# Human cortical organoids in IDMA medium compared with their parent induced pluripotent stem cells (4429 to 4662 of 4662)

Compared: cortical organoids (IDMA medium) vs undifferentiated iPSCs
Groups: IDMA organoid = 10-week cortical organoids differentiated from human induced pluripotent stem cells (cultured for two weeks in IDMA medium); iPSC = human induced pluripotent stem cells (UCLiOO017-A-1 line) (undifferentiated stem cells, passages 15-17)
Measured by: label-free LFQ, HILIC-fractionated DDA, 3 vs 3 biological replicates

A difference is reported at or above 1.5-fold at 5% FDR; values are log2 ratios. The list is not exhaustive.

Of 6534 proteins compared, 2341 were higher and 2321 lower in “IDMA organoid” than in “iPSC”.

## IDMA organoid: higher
DENR (Density-regulated protein): +0.7; CAPZA2 (F-actin-capping protein subunit alpha-2): +0.7; VPS41 (Vacuolar protein sorting-associated protein 41 homolog): +0.7; FYTTD1 (UAP56-interacting factor): +0.7; GRIPAP1 (GRIP1-associated protein 1): +0.7; PARK7 (Parkinson disease protein 7): +0.7; KGD4 (Alpha-ketoglutarate dehydrogenase component 4): +0.7; SPAST (Spastin): +0.7; STX17 (Syntaxin-17): +0.7; ARFIP2 (Arfaptin-2): +0.7; ZDHHC17 (Palmitoyltransferase ZDHHC17): +0.7; CCT7 (T-complex protein 1 subunit eta): +0.7; NECTIN2 (Nectin-2): +0.7; BCAP29 (B-cell receptor-associated protein 29): +0.7; ARHGDIA (Rho GDP-dissociation inhibitor 1): +0.7; MAP2K2 (Dual specificity mitogen-activated protein kinase kinase 2): +0.7; DNAJC19 (Mitochondrial import inner membrane translocase subunit TIM14): +0.7; HSD17B11 (Estradiol 17-beta-dehydrogenase 11): +0.7; MTMR2 (Phosphatidylinositol-3,5-bisphosphate 3-phosphatase MTMR2): +0.7; GNPAT (Dihydroxyacetone phosphate acyltransferase): +0.7; AFG3L2 (Mitochondrial inner membrane m-AAA protease component AFG3L2): +0.7; NDUFAF3 (NADH dehydrogenase [ubiquinone] 1 alpha subcomplex assembly factor 3): +0.7; SYNRG (Synergin gamma): +0.7; CNNM2 (Metal transporter CNNM2): +0.7; PGRMC1 (Membrane-associated progesterone receptor component 1): +0.7; ALDH9A1 (4-trimethylaminobutyraldehyde dehydrogenase): +0.7; PTPN9 (Tyrosine-protein phosphatase non-receptor type 9): +0.7; CAP1 (Adenylyl cyclase-associated protein 1): +0.7; UBA5 (Ubiquitin-like modifier-activating enzyme 5): +0.7.
SRI (Sorcin): +0.7; NSFL1C (NSFL1 cofactor p47): +0.7; TNIK (TRAF2 and NCK-interacting protein kinase): +0.7; PSME2 (Proteasome activator complex subunit 2): +0.7; TM9SF2 (Transmembrane 9 superfamily member 2): +0.7; EXOC4 (Exocyst complex component 4): +0.7; TRNT1 (CCA tRNA nucleotidyltransferase 1, mitochondrial): +0.7; GNA13 (Guanine nucleotide-binding protein subunit alpha-13): +0.7; SEC11A (Signal peptidase complex catalytic subunit SEC11A): +0.7; PYCR3 (Pyrroline-5-carboxylate reductase 3): +0.7; COPG1 (Coatomer subunit gamma-1): +0.7; TSC2 (Tuberin): +0.7; HACD3 (Very-long-chain (3R)-3-hydroxyacyl-CoA dehydratase 3): +0.7; TRAPPC4 (Trafficking protein particle complex subunit 4): +0.7; ARFGAP3 (ADP-ribosylation factor GTPase-activating protein 3): +0.7; RIDA (2-iminobutanoate/2-iminopropanoate deaminase): +0.7; MARK2 (Serine/threonine-protein kinase MARK2): +0.7; TTC9C (Tetratricopeptide repeat protein 9C): +0.7; CCT5 (T-complex protein 1 subunit epsilon): +0.7; TRAPPC2L (Trafficking protein particle complex subunit 2-like protein): +0.7; PSMB3 (Proteasome subunit beta type-3): +0.7; YBX1 (Y-box-binding protein 1): +0.7; MYL6B (Myosin light chain 6B): +0.7; RB1CC1 (RB1-inducible coiled-coil protein 1): +0.7; MFN2 (Mitofusin-2): +0.7; PLXNB2 (Plexin-B2): +0.7; VPS51 (Vacuolar protein sorting-associated protein 51 homolog): +0.7; RBFOX2 (RNA binding protein fox-1 homolog 2): +0.7; UFL1 (E3 UFM1-protein ligase 1): +0.7.
CHCHD3 (MICOS complex subunit MIC19): +0.7; MDH1 (Malate dehydrogenase, cytoplasmic): +0.7; RABEP2 (Rab GTPase-binding effector protein 2): +0.7; HADHA (Trifunctional enzyme subunit alpha, mitochondrial): +0.7; DCAKD (Dephospho-CoA kinase domain-containing protein): +0.7; ACSL4 (Long-chain-fatty-acid--CoA ligase 4): +0.7; GDE1 (Glycerophosphodiester phosphodiesterase 1): +0.7; TFG (Protein TFG): +0.7; SBDS (Ribosome maturation protein SBDS): +0.7; TWF1 (Twinfilin-1): +0.7; ANP32A (Acidic leucine-rich nuclear phosphoprotein 32 family member A): +0.7; TADA2B (Transcriptional adapter 2-beta): +0.7; NRF1 (Nuclear respiratory factor 1): +0.7; CDK5RAP3 (CDK5 regulatory subunit-associated protein 3): +0.7; UBA3 (NEDD8-activating enzyme E1 catalytic subunit): +0.7; TM9SF4 (Transmembrane 9 superfamily member 4): +0.7; SNX27 (Sorting nexin-27): +0.7; PRKX (cAMP-dependent protein kinase catalytic subunit PRKX): +0.7; MAP1S (Microtubule-associated protein 1S): +0.7; FLOT2 (Flotillin-2): +0.7; PLPBP (Pyridoxal phosphate homeostasis protein): +0.6; NISCH (Nischarin): +0.6; OGA (Protein O-GlcNAcase): +0.6; PPIA (Peptidyl-prolyl cis-trans isomerase A): +0.6; LRP8 (Low-density lipoprotein receptor-related protein 8): +0.6; ATAD3A (ATPase family AAA domain-containing protein 3A): +0.6; IRF2BPL (Probable E3 ubiquitin-protein ligase IRF2BPL): +0.6; RPS27A (Ubiquitin-ribosomal protein eS31 fusion protein): +0.6; SNX12 (Sorting nexin-12): +0.6.
SUB1 (Activated RNA polymerase II transcriptional coactivator p15): +0.6; ARPC5L (Actin-related protein 2/3 complex subunit 5-like protein): +0.6; COPS6 (COP9 signalosome complex subunit 6): +0.6; RABL3 (Rab-like protein 3): +0.6; STAMBP (STAM-binding protein): +0.6; HADH (Hydroxyacyl-coenzyme A dehydrogenase, mitochondrial): +0.6; UQCC6 (Ubiquinol-cytochrome c reductase complex assembly factor 6): +0.6; UBQLN2 (Ubiquilin-2): +0.6; ATP6V1C1 (V-type proton ATPase subunit C 1): +0.6; HNRNPR (Heterogeneous nuclear ribonucleoprotein R): +0.6; DDHD1 (Phospholipase DDHD1): +0.6; PTPRF (Receptor-type tyrosine-protein phosphatase F): +0.6; COMMD8 (COMM domain-containing protein 8): +0.6; PSMD8 (26S proteasome non-ATPase regulatory subunit 8): +0.6; LRRC47 (Leucine-rich repeat-containing protein 47): +0.6; SQLE (Squalene monooxygenase): +0.6; CEP41 (Centrosomal protein of 41 kDa): +0.6; GLG1 (Golgi apparatus protein 1): +0.6; SMG1 (Serine/threonine-protein kinase SMG1): +0.6; STX6 (Syntaxin-6): +0.6; ELMO2 (Engulfment and cell motility protein 2): +0.6; BCR (Breakpoint cluster region protein): +0.6; NLGN4X/NLGN4Y (Neuroligin-4, X-linked): +0.6; WDR48 (WD repeat-containing protein 48): +0.6; TAOK3 (Serine/threonine-protein kinase TAO3): +0.6; PSME1 (Proteasome activator complex subunit 1): +0.6; RANBP9 (Ran-binding protein 9): +0.6; STARD10 (START domain-containing protein 10): +0.6.

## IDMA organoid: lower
MAGED2 (Melanoma-associated antigen D2): -0.7; GOLM1 (Golgi membrane protein 1): -0.7; EMSY (BRCA2-interacting transcriptional repressor EMSY): -0.7; SAP130 (Histone deacetylase complex subunit SAP130): -0.7; ALDH4A1 (Delta-1-pyrroline-5-carboxylate dehydrogenase, mitochondrial): -0.7; EIF2AK2 (Interferon-induced, double-stranded RNA-activated protein kinase): -0.7; MRPS11 (Small ribosomal subunit protein uS11m): -0.7; INF2 (Inverted formin-2): -0.7; CCNL1 (Cyclin-L1): -0.7; DFFA (DNA fragmentation factor subunit alpha): -0.7; CYB5A (Cytochrome b5): -0.7; FUBP1 (Far upstream element-binding protein 1): -0.7; PRMT9 (Protein arginine N-methyltransferase 9): -0.7; PIK3R4 (Phosphoinositide 3-kinase regulatory subunit 4): -0.7; TTC1 (Tetratricopeptide repeat protein 1): -0.7; THOC6 (THO complex subunit 6): -0.7; FKBP3 (Peptidyl-prolyl cis-trans isomerase FKBP3): -0.7; SLC25A13 (Electrogenic aspartate/glutamate antiporter SLC25A13, mitochondrial): -0.7; TMX1 (Thioredoxin-related transmembrane protein 1): -0.7; RBM15 (RNA-binding protein 15): -0.7; RANBP3 (Ran-binding protein 3): -0.7; NEMF (Ribosome quality control complex subunit NEMF): -0.7; PSMB7 (Proteasome subunit beta type-7): -0.7.
TWF2 (Twinfilin-2): -0.7; MAD1L1 (Mitotic spindle assembly checkpoint protein MAD1): -0.7; PRKCSH (Glucosidase 2 subunit beta): -0.7; RARS2 (Probable arginine--tRNA ligase, mitochondrial): -0.7; LSM14A (Protein LSM14 homolog A): -0.7; NAA10 (N-alpha-acetyltransferase 10): -0.7; GMDS (GDP-mannose 4,6 dehydratase): -0.7; FKBP4 (Peptidyl-prolyl cis-trans isomerase FKBP4): -0.7; LRPAP1 (Alpha-2-macroglobulin receptor-associated protein): -0.7; RPL15 (Large ribosomal subunit protein eL15): -0.7; CIAPIN1 (Anamorsin): -0.7; MED1 (Mediator of RNA polymerase II transcription subunit 1): -0.7; MRPL38 (Large ribosomal subunit protein mL38): -0.7; CORO2A (Coronin-2A): -0.7; TSNAX (Translin-associated protein X): -0.7; AGRN (Agrin): -0.7; MYG1 (MYG1 exonuclease): -0.7; GYG2 (Glycogenin-2): -0.7; MED16 (Mediator of RNA polymerase II transcription subunit 16): -0.7; DTYMK (Thymidylate kinase): -0.7; DIS3 (Exosome complex exonuclease RRP44): -0.7; PRMT5 (Protein arginine N-methyltransferase 5): -0.7; TOP1 (DNA topoisomerase 1): -0.7.
NDUFAF7 (Protein arginine methyltransferase NDUFAF7, mitochondrial): -0.7; SEMA4B (Semaphorin-4B): -0.7; PYCR2 (Pyrroline-5-carboxylate reductase 2): -0.7; DCAF11 (DDB1- and CUL4-associated factor 11): -0.7; NELFB (Negative elongation factor B): -0.7; MRPS31 (Small ribosomal subunit protein mS31): -0.7; MORC3 (MORC family CW-type zinc finger protein 3): -0.7; SNRPB2 (U2 small nuclear ribonucleoprotein B''): -0.7; POGLUT1 (Protein O-glucosyltransferase 1): -0.7; UBXN1 (UBX domain-containing protein 1): -0.7; SUPT5H (Transcription elongation factor SPT5): -0.7; POLR2B (DNA-directed RNA polymerase II subunit RPB2): -0.7; CCDC6 (Coiled-coil domain-containing protein 6): -0.7; SNU13 (NHP2-like protein 1): -0.7; ZC3H4 (Zinc finger CCCH domain-containing protein 4): -0.7; FZD7 (Frizzled-7): -0.7; SLC4A1AP (Kanadaptin): -0.7; PNPLA6 (Patatin-like phospholipase domain-containing protein 6): -0.7; RPRD2 (Regulation of nuclear pre-mRNA domain-containing protein 2): -0.7; NUDT5 (ADP-sugar pyrophosphatase): -0.7; RFT1 (Man(5)GlcNAc(2)-PP-dolichol translocation protein RFT1): -0.7; PPP1R10 (Serine/threonine-protein phosphatase 1 regulatory subunit 10): -0.7; TALDO1 (Transaldolase): -0.7.
ACAA2 (3-ketoacyl-CoA thiolase, mitochondrial): -0.7; HSP90AB1 (Heat shock protein HSP 90-beta): -0.7; SMAD4 (Mothers against decapentaplegic homolog 4): -0.7; SETD3 (Actin-histidine N-methyltransferase): -0.7; BACC1 (BPTF-associated chromatin complex component 1): -0.7; CTPS1 (CTP synthase 1): -0.6; TOR1B (Torsin-1B): -0.6; ILF2 (Interleukin enhancer-binding factor 2): -0.6; HERC2 (E3 ubiquitin-protein ligase HERC2): -0.6; RPS16 (Small ribosomal subunit protein uS9): -0.6; POLR2L (DNA-directed RNA polymerases I, II, and III subunit RPABC5): -0.6; NUDC (Nuclear migration protein nudC): -0.6; CBR1 (Carbonyl reductase [NADPH] 1): -0.6; YLPM1 (YLP motif-containing protein 1): -0.6; A0A590UK80 (Lethal(3)malignant brain tumor-like protein 1): -0.6; UNC119B (Protein unc-119 homolog B): -0.6; N4BP1 (NEDD4-binding protein 1): -0.6; CHERP (Calcium homeostasis endoplasmic reticulum protein): -0.6; PRPF39 (Pre-mRNA-processing factor 39): -0.6; SPECC1L (Cytospin-A): -0.6; IGF2BP2 (Insulin-like growth factor 2 mRNA-binding protein 2): -0.6; SSBP1 (Single-stranded DNA-binding protein, mitochondrial): -0.6; UFSP2 (Ufm1-specific protease 2): -0.6.
RPS6 (Small ribosomal subunit protein eS6): -0.6; TOR1AIP1 (Torsin-1A-interacting protein 1): -0.6; RPRD1A (Regulation of nuclear pre-mRNA domain-containing protein 1A): -0.6; NAA30 (N-alpha-acetyltransferase 30): -0.6; CRKL (Crk-like protein): -0.6; ADAR (Double-stranded RNA-specific adenosine deaminase): -0.6; COLGALT1 (Procollagen galactosyltransferase 1): -0.6; RNF214 (RING finger protein 214): -0.6; SLC7A5 (Large neutral amino acids transporter small subunit 1): -0.6; TRIP12 (E3 ubiquitin-protein ligase TRIP12): -0.6; PALS2 (Protein PALS2): -0.6; ERCC2 (General transcription and DNA repair factor IIH helicase subunit XPD): -0.6; LAMTOR1 (Ragulator complex protein LAMTOR1): -0.6; ZCCHC3 (Zinc finger CCHC domain-containing protein 3): -0.6; ADNP (Activity-dependent neuroprotector homeobox protein): -0.6; ATXN2L (Ataxin-2-like protein): -0.6; MLEC (Malectin): -0.6; RPL11 (Large ribosomal subunit protein uL5): -0.6; PPID (Peptidyl-prolyl cis-trans isomerase D): -0.6; DEK (Protein DEK): -0.6; TBC1D5 (TBC1 domain family member 5): -0.6; PABPC1 (Polyadenylate-binding protein 1): -0.6; PGAM5 (Serine/threonine-protein phosphatase PGAM5, mitochondrial): -0.6.
RBM14 (RNA-binding protein 14): -0.6; PCBP1 (Poly(rC)-binding protein 1): -0.6; ACSL3 (Fatty acid CoA ligase Acsl3): -0.6; NUDT9 (ADP-ribose pyrophosphatase, mitochondrial): -0.6.